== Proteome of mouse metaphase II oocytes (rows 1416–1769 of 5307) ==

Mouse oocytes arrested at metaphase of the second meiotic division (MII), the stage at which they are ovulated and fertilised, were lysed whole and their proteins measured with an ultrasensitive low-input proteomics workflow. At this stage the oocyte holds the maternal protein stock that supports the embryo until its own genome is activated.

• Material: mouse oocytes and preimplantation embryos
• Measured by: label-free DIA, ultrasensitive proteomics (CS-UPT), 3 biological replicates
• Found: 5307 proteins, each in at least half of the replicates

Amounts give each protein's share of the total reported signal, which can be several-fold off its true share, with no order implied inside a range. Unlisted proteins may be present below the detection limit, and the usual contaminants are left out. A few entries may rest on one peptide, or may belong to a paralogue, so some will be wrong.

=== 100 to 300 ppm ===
• Adhesion G-protein coupled receptor G1 (Adgrg1)
• B-cell CLL/lymphoma 7 protein family member C (Bcl7c)
• BRO1 domain-containing protein BROX (Brox)
• Coronin-7 (Coro7)
• Dynactin subunit 3 (Dctn3)
• Eukaryotic translation initiation factor 3 subunit D (Eif3d)
• ADP-ribosylation factor-binding protein GGA3 (Gga3)
• Insulin-degrading enzyme (Ide)
• Intraflagellar transport protein 22 homolog (Ift22)
• Inositol 1,4,5-trisphosphate-gated calcium channel ITPR1 (Itpr1)
• E3 ubiquitin-protein ligase Jade-2 (Jade2)
• Phosphofurin acidic cluster sorting protein 1 (Pacs1)
• Membrane-associated progesterone receptor component 1 (Pgrmc1)
• Securin (Pttg1)
• E3 ubiquitin-protein ligase RNF34 (Rnf34)
• Splicing factor 3B subunit 3 (Sf3b3)
• U5 small nuclear ribonucleoprotein 200 kDa helicase (Snrnp200)
• Spartin (Spart)
• Succinate--CoA ligase [ADP/GDP-forming] subunit alpha, mitochondrial (Suclg1)
• Synaptogyrin-3 (Syngr3)
• Tetratricopeptide repeat protein 1 (Ttc1)
• Ubiquitin-like protein 5 (Ubl5)
• Ubiquitin-fold modifier-conjugating enzyme 1 (Ufc1)
• WW domain-binding protein 2 (Wbp2)

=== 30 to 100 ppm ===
• Aladin (Aaas)
• Protein ABHD13 (Abhd13)
• Abl interactor 1 (Abi1)
• BRISC complex subunit Abraxas 2 (Abraxas2)
• Acyl-coenzyme A thioesterase 3 (Acot3)
• Acyl-coenzyme A thioesterase 9, mitochondrial (Acot9)
• Lysophosphatidic acid phosphatase type 6 (Acp6)
• Alpha-adducin (Add1)
• Beta-adducin (Add2)
• Actin filament-associated protein 1-like 2 (Afap1l2)
• Putative adenosylhomocysteinase 3 (Ahcyl2)
• Aminoacyl tRNA synthase complex-interacting multifunctional protein 1 (Aimp1)
• Aminoacyl tRNA synthase complex-interacting multifunctional protein 2 (Aimp2)
• Succinate-semialdehyde dehydrogenase, mitochondrial (Aldh5a1)
• RNA demethylase ALKBH5 (Alkbh5)
• Anaphase-promoting complex subunit 5 (Anapc5)
• Anillin (Anln)
• AP-2 complex subunit sigma (Ap2s1)
• AP-3 complex subunit beta-1 (Ap3b1)
• AP-3 complex subunit sigma-1 (Ap3s1)
• Methylthioribulose-1-phosphate dehydratase (Apip)
• Adipocyte plasma membrane-associated protein (Apmap)
• Arfaptin-1 (Arfip1)
• Rho guanine nucleotide exchange factor 16 (Arhgef16)
• Rho guanine nucleotide exchange factor 7 (Arhgef7)
• ADP-ribosylation factor-like protein 2 (Arl2)
• ADP-ribosylation factor-like protein 6-interacting protein 1 (Arl6ip1)
• Armadillo repeat-containing protein 1 (Armc1)
• Arrestin domain-containing protein 1 (Arrdc1)
• Cyclic AMP-dependent transcription factor ATF-6 alpha (Atf6)
• ATP synthase F(1) complex subunit epsilon, mitochondrial (Atp5f1e)
• ATP synthase F(0) complex subunit g, mitochondrial (Atp5mg)
• V-type proton ATPase subunit S1 (Atp6ap1)
• V-type proton ATPase subunit F (Atp6v1f)
• Cell death regulator Aven (Aven)
• Vesicle transport protein SEC20 (Bnip1)
• C2 domain-containing protein 5 (C2cd5)
• Complement C3 (C3)
• Calbindin (Calb1)
• Adenylyl cyclase-associated protein 1 (Cap1)
• Chromobox protein homolog 1 (Cbx1)
• Coiled-coil and C2 domain-containing protein 1A (Cc2d1a)
• Coiled-coil domain-containing protein 124 (Ccdc124)
• Coiled-coil domain-containing protein 69 (Ccdc69)
• Cyclin-D1-binding protein 1 (Ccndbp1)
• Chromatin remodeling regulator CECR2 (Cecr2)
• CUGBP Elav-like family member 1 (Celf1)
• Centrosomal protein of 55 kDa (Cep55)
• MICOS complex subunit Mic25 (Chchd6)
• Rab proteins geranylgeranyltransferase component A 1 (Chm)
• Charged multivesicular body protein 1B1 (Chmp1b1)
• Inhibitor of nuclear factor kappa-B kinase subunit alpha (Chuk)
• Cyclin-dependent kinases regulatory subunit 2 (Cks2)
• Methylosome subunit pICln (Clns1a)
• CCR4-NOT transcription complex subunit 10 (Cnot10)
• CCR4-NOT transcription complex subunit 9 (Cnot9)
• Protein canopy homolog 4 (Cnpy4)
• Conserved oligomeric Golgi complex subunit 5 (Cog5)
• Cytochrome c oxidase subunit 7B, mitochondrial (Cox7b)
• Cysteine-rich protein 2 (Crip2)
• Crk-like protein (Crkl)
• Cold shock domain-containing protein E1 (Csde1)
• Casein kinase II subunit alpha' (Csnk2a2)
• Casein kinase II subunit beta (Csnk2b)
• Cytoplasmic FMR1-interacting protein 1 (Cyfip1)
• Cytohesin-2 (Cyth2)
• DNA cross-link repair 1A protein (Dclre1a)
• m7GpppX diphosphatase (Dcps)
• dCTP pyrophosphatase 1 (Dctpp1)
• ATP-dependent RNA helicase DDX42 (Ddx42)
• Probable ATP-dependent RNA helicase DDX46 (Ddx46)
• Protein DEK (Dek)
• DnaJ homolog subfamily B member 1 (Dnajb1)
• DnaJ homolog subfamily C member 11 (Dnajc11)
• Mitochondrial import inner membrane translocase subunit TIM14 (Dnajc19)
• DnaJ homolog subfamily C member 9 (Dnajc9)
• DNA (cytosine-5)-methyltransferase 3-like (Dnmt3l)
• Dipeptidyl peptidase 3 (Dpp3)
• Developmentally-regulated GTP-binding protein 2 (Drg2)
• Denticleless protein homolog (Dtl)
• Thymidylate kinase (Dtymk)
• Selenocysteine-specific elongation factor (Eefsec)
• EH domain-containing protein 3 (Ehd3)
• eIF-2-alpha kinase GCN2 (Eif2ak4)
• Eukaryotic translation initiation factor 3 subunit B (Eif3b)
• Eukaryotic translation initiation factor 3 subunit H (Eif3h)
• Eukaryotic translation initiation factor 5B (Eif5b)
• Band 4.1-like protein 5 (Epb41l5)
• Epidermal growth factor receptor kinase substrate 8 (Eps8)
• Endoplasmic reticulum lectin 1 (Erlec1)
• FAS-associated factor 1 (Faf1)
• Fructose-1,6-bisphosphatase 1 (Fbp1)
• F-box only protein 28 (Fbxo28)
• F-box only protein 30 (Fbxo30)
• Squalene synthase (Fdft1)
• Peptidyl-prolyl cis-trans isomerase FKBP8 (Fkbp8)
• Protein flightless-1 homolog (Flii)
• GDP-fucose protein O-fucosyltransferase 4 (Fut11)
• Cyclin-G-associated kinase (Gak)
• Polypeptide N-acetylgalactosaminyltransferase 12 (Galnt12)
• Stalled ribosome sensor GCN1 (Gcn1)
• Gem-associated protein 5 (Gemin5)
• Gap junction alpha-1 protein (Gja1)
• Mannose-1-phosphate guanylyltransferase catalytic subunit beta (Gmppb)
• Guanine nucleotide-binding protein subunit alpha-11 (Gna11)
• Guanine nucleotide-binding protein G(i) subunit alpha-3 (Gnai3)
• Guanine nucleotide-binding protein G(s) subunit alpha isoforms short (Gnas)
• Guanine nucleotide-binding protein G(I)/G(S)/G(T) subunit beta-2 (Gnb2)
• Glutathione S-transferase A2 (Gsta2)
• Protein HID1 (Hid1)
• Adenosine 5'-monophosphoramidase HINT2 (Hint2)
• Abasic site processing protein HMCES (Hmces)
• Heterogeneous nuclear ribonucleoprotein M (Hnrnpm)
• Very-long-chain 3-oxoacyl-CoA reductase (Hsd17b12)
• Hsp70-binding protein 1 (Hspbp1)
• Serine protease HTRA2, mitochondrial (Htra2)
• Isoleucine--tRNA ligase, mitochondrial (Iars2)
• Cation-independent mannose-6-phosphate receptor (Igf2r)
• Immunoglobulin superfamily member 8 (Igsf8)
• Interleukin-17 receptor A (Il17ra)
• Importin-9 (Ipo9)
• Integrin alpha-6 (Itga6)
• Lysine-specific histone demethylase 1B (Kdm1b)
• Far upstream element-binding protein 2 (Khsrp)
• Uncharacterized protein KIAA2013 (Kiaa2013)
• Kinesin-like protein KIF1A (Kif1a)
• Small kinetochore-associated protein (Knstrn)
• Importin subunit alpha-5 (Kpna1)
• Importin subunit alpha-4 (Kpna3)
• Lysosomal-associated transmembrane protein 4A (Laptm4a)
• LIM domain kinase 2 (Limk2)
• Lysophosphatidylcholine acyltransferase 1 (Lpcat1)
• Leucine-rich PPR motif-containing protein, mitochondrial (Lrpprc)
• Leucine-rich repeat-containing protein 57 (Lrrc57)
• U6 snRNA-associated Sm-like protein LSm2 (Lsm2)
• Lipolysis-stimulated lipoprotein receptor (Lsr)
• Dual specificity mitogen-activated protein kinase kinase 2 (Map2k2)
• Mitogen-activated protein kinase 8 (Mapk8)
• Mitogen-activated protein kinase 9 (Mapk9)
• Methionine--tRNA ligase, cytoplasmic (Mars1)
• S-adenosylmethionine synthase isoform type-1 (Mat1a)
• Mini-chromosome maintenance complex-binding protein (Mcmbp)
• NADP-dependent malic enzyme (Me1)
• Menin (Men1)
• Mitofusin-1 (Mfn1)
• Melanoma inhibitory activity protein 2 (Mia2)
• Ubiquitin carboxyl-terminal hydrolase MINDY-3 (Mindy3)
• Corrinoid adenosyltransferase MMAB (Mmab)
• Motile sperm domain-containing protein 1 (Mospd1)
• Myosin phosphatase Rho-interacting protein (Mprip)
• DNA mismatch repair protein Msh2 (Msh2)
• Methionine synthase (Mtr)
• Microtubule-associated tumor suppressor 1 homolog (Mtus1)
• N-alpha-acetyltransferase 10 (Naa10)
• N-alpha-acetyltransferase 11 (Naa11)
• N-alpha-acetyltransferase 15, NatA auxiliary subunit (Naa15)
• N-alpha-acetyltransferase 16, NatA auxiliary subunit (Naa16)
• NEDD8-activating enzyme E1 regulatory subunit (Nae1)
• Neurocalcin-delta (Ncald)
• Neutral cholesterol ester hydrolase 1 (Nceh1)
• Nucleoporin NDC1 (Ndc1)
• Protein NDRG4 (Ndrg4)
• NADH dehydrogenase [ubiquinone] 1 alpha subcomplex subunit 2 (Ndufa2)
• NADH dehydrogenase [ubiquinone] 1 alpha subcomplex subunit 7 (Ndufa7)
• NADH dehydrogenase [ubiquinone] 1 alpha subcomplex subunit 9, mitochondrial (Ndufa9)
• NADH dehydrogenase [ubiquinone] 1 alpha subcomplex assembly factor 4 (Ndufaf4)
• NADH dehydrogenase [ubiquinone] 1 beta subcomplex subunit 10 (Ndufb10)
• NADH dehydrogenase [ubiquinone] 1 beta subcomplex subunit 3 (Ndufb3)
• NADH dehydrogenase [ubiquinone] 1 beta subcomplex subunit 4 (Ndufb4)
• NADH dehydrogenase [ubiquinone] 1 beta subcomplex subunit 8, mitochondrial (Ndufb8)
• NADH dehydrogenase [ubiquinone] 1 subunit C2 (Ndufc2)
• NADH dehydrogenase [ubiquinone] iron-sulfur protein 3, mitochondrial (Ndufs3)
• NmrA-like family domain-containing protein 1 (Nmral1)
• Non-POU domain-containing octamer-binding protein (Nono)
• ADP-ribose pyrophosphatase, mitochondrial (Nudt9)
• Nuclear pore complex protein Nup160 (Nup160)
• Protein OS-9 (Os9)
• Polyadenylate-binding protein-interacting protein 2B (Paip2b)
• Serine/threonine-protein kinase PAK 2 (Pak2)
• Partitioning defective 3 homolog (Pard3)
• Protein mono-ADP-ribosyltransferase PARP4 (Parp4)
• InaD-like protein (Patj)
• Pericentriolar material 1 protein (Pcm1)
• Peroxisomal membrane protein 11B (Pex11b)
• Peroxisome assembly protein 26 (Pex26)
• Peroxisomal ATPase PEX6 (Pex6)
• Phosphoribosylformylglycinamidine synthase (Pfas)
• ATP-dependent 6-phosphofructokinase, muscle type (Pfkm)
• Phosphoglycerate kinase 2 (Pgk2)
• PHD finger protein 14 (Phf14)
• Phosphatidylinositol 4-kinase type 2-alpha (Pi4k2a)
• Phosphomannomutase 2 (Pmm2)
• DNA polymerase alpha subunit B (Pola2)
• Peptidyl-prolyl cis-trans isomerase D (Ppid)
• Peptidyl-prolyl cis-trans isomerase F, mitochondrial (Ppif)
• Peptidyl-prolyl cis-trans isomerase H (Ppih)
• Inositol hexakisphosphate and diphosphoinositol-pentakisphosphate kinase 2 (Ppip5k2)
• Protein phosphatase 1A (Ppm1a)
• Protein phosphatase 1H (Ppm1h)
• Protein phosphatase methylesterase 1 (Ppme1)
• Protein phosphatase 1 regulatory subunit 12A (Ppp1r12a)
• Serine/threonine-protein phosphatase 2A 56 kDa regulatory subunit gamma isoform (Ppp2r5c)
• Serine/threonine-protein phosphatase 5 (Ppp5c)
• Serine/threonine-protein phosphatase 6 catalytic subunit (Ppp6c)
• Peroxiredoxin-6 (Prdx6)
• Pre-mRNA-processing factor 19 (Prpf19)
• Pre-mRNA-processing-splicing factor 8 (Prpf8)
• 26S proteasome regulatory subunit 6A (Psmc3)
• 26S proteasome non-ATPase regulatory subunit 7 (Psmd7)
• Proteasome activator complex subunit 4 (Psme4)
• N-acetyltaurine hydrolase (Pter)
• Prostacyclin synthase (Ptgis)
• Serine/threonine-protein phosphatase 2A activator (Ptpa)
• Tyrosine-protein phosphatase non-receptor type 21 (Ptpn21)
• 6-pyruvoyl tetrahydrobiopterin synthase (Pts)
• Pituitary tumor-transforming gene 1 protein-interacting protein (Pttg1ip)
• Glycogen phosphorylase, brain form (Pygb)
• Uncharacterized protein KIAA0930 homolog (Q3UE31)
• Ras-related protein Rab-22A (Rab22a)
• Ras-related protein Rab-27A (Rab27a)
• Ras-related protein Rab-33B (Rab33b)
• Ras-related protein Rab-38 (Rab38)
• Ras-related protein Rab-4B (Rab4b)
• Prenylated Rab acceptor protein 1 (Rabac1)
• mRNA export factor (Rae1)
• RNA-binding protein 38 (Rbm38)
• RING finger protein 141 (Rnf141)
• RING finger protein 17 (Rnf17)
• Rho-associated protein kinase 1 (Rock1)
• Replication protein A 32 kDa subunit (Rpa2)
• Ribulose-phosphate 3-epimerase (Rpe)
• Large ribosomal subunit protein uL1 (Rpl10a)
• Large ribosomal subunit protein uL14 (Rpl23)
• Large ribosomal subunit protein eL37 (Rpl37)
• Small ribosomal subunit protein eS17 (Rps17)
• Small ribosomal subunit protein eS27 (Rps27)
• Ubiquitin-ribosomal protein eS31 fusion protein (Rps27a)
• Ribosomal protein S6 kinase alpha-3 (Rps6ka3)
• Pseudouridylate synthase RPUSD4, mitochondrial (Rpusd4)
• Ribosomal L1 domain-containing protein 1 (Rsl1d1)
• Scaffold attachment factor B1 (Safb)
• Store-operated calcium entry-associated regulatory factor (Saraf)
• Secretory carrier-associated membrane protein 4 (Scamp4)
• Secretory carrier-associated membrane protein 5 (Scamp5)
• Protein transport protein Sec16A (Sec16a)
• Protein transport protein Sec61 subunit alpha isoform 1 (Sec61a1)
• Translocation protein SEC62 (Sec62)
• Septin-11 (Septin11)
• Splicing factor 3A subunit 1 (Sf3a1)
• Swi5-dependent recombination DNA repair protein 1 homolog (Sfr1)
• Endophilin-A2 (Sh3gl1)
• Nucleotide exchange factor SIL1 (Sil1)
• SLAIN motif-containing protein 1 (Slain1)
• Mitochondrial carnitine/acylcarnitine carrier protein (Slc25a20)
• Solute carrier family 25 member 35 (Slc25a35)
• Solute carrier organic anion transporter family member 3A1 (Slco3a1)
• SWI/SNF-related matrix-associated actin-dependent regulator of chromatin subfamily A member 5 (Smarca5)
• SWI/SNF-related matrix-associated actin-dependent regulator of chromatin subfamily E member 1 (Smarce1)
• Structural maintenance of chromosomes protein 1A (Smc1a)
• Nonsense-mediated mRNA decay factor SMG7 (Smg7)
• Small integral membrane protein 8 (Smim8)
• Survival of motor neuron-related-splicing factor 30 (Smndc1)
• Small nuclear ribonucleoprotein Sm D3 (Snrpd3)
• Sorbin and SH3 domain-containing protein 1 (Sorbs1)
• Sperm-associated antigen 1 (Spag1)
• Spermatogenesis-associated serine-rich protein 2 (Spats2)
• Protein Spindly (Spdl1)
• Spectrin beta chain, non-erythrocytic 1 (Sptbn1)
• Protein phosphatase Slingshot homolog 3 (Ssh3)
• STAM-binding protein (Stambp)
• Striatin-interacting protein 1 (Strip1)
• Syntaxin-5 (Stx5)
• Syntaxin-binding protein 2 (Stxbp2)
• Pre-mRNA-splicing factor SYF2 (Syf2)
• Synaptotagmin-like protein 4 (Sytl4)
• Transcription initiation factor TFIID subunit 7 (Taf7)
• Tubulin-specific chaperone C (Tbcc)
• Tudor domain-containing protein 1 (Tdrd1)
• Methylcytosine dioxygenase TET3 (Tet3)
• Testis-expressed protein 2 (Tex2)
• Dimethyladenosine transferase 1, mitochondrial (Tfb1m)
• Transferrin receptor protein 1 (Tfrc)
• Threonine synthase-like 1 (Thnsl1)
• Nucleolysin TIAR (Tial1)
• Transmembrane 9 superfamily member 4 (Tm9sf4)
• Calcium load-activated calcium channel (Tmco1)
• Voltage-gated monoatomic cation channel TMEM109 (Tmem109)
• Transmembrane protein 245 (Tmem245)
• Transmembrane protein 256 (Tmem256)
• Tropomyosin alpha-3 chain (Tpm3)
• Nucleoprotein TPR (Tpr)
• Tumor susceptibility gene 101 protein (Tsg101)
• Translin (Tsn)
• Tetraspanin-3 (Tspan3)
• Tetratricopeptide repeat protein 39A (Ttc39a)
• Tetratricopeptide repeat protein 5 (Ttc5)
• Dual specificity protein kinase TTK (Ttk)
• Twinfilin-1 (Twf1)
• Thymidylate synthase (Tyms)
• NEDD8-activating enzyme E1 catalytic subunit (Uba3)
• Ubiquitin-associated domain-containing protein 1 (Ubac1)
• Ubiquitin-associated protein 2 (Ubap2)
• Ubiquitin-conjugating enzyme E2 W (Ube2w)
• Ubiquitin-protein ligase E3A (Ube3a)
• Ubiquitin carboxyl-terminal hydrolase isozyme L5 (Uchl5)
• Ubiquitin recognition factor in ER-associated degradation protein 1 (Ufd1)
• UTP--glucose-1-phosphate uridylyltransferase (Ugp2)
• Regulator of nonsense transcripts 2 (Upf2)
• Vesicle transport protein USE1 (Use1)
• Ubiquitin carboxyl-terminal hydrolase 28 (Usp28)
• UDP-glucuronic acid decarboxylase 1 (Uxs1)
• Vesicle-associated membrane protein 3 (Vamp3)
• Versican core protein (Vcan)
• Deubiquitinating protein VCPIP1 (Vcpip1)
• Non-selective voltage-gated ion channel VDAC1 (Vdac1)
• Vitamin K epoxide reductase complex subunit 1 (Vkorc1)
• Vacuolar protein sorting-associated protein 33B (Vps33b)
• Vacuolar protein sorting-associated protein 4B (Vps4b)
• Vacuolar protein sorting-associated protein 72 homolog (Vps72)
• Actin nucleation-promoting factor WASL (Wasl)
• WD repeat-containing protein 37 (Wdr37)
• WD repeat-containing protein 48 (Wdr48)
• WD repeat-containing protein 70 (Wdr70)
• WD repeat domain phosphoinositide-interacting protein 2 (Wipi2)
• Pre-mRNA-splicing regulator WTAP (Wtap)
• Protein WWC2 (Wwc2)
• Xyloside xylosyltransferase 1 (Xxylt1)
• Y-box-binding protein 3 (Ybx3)
• Protein archease (Zbtb8os)
• Protein ZNRD2 (Znrd2)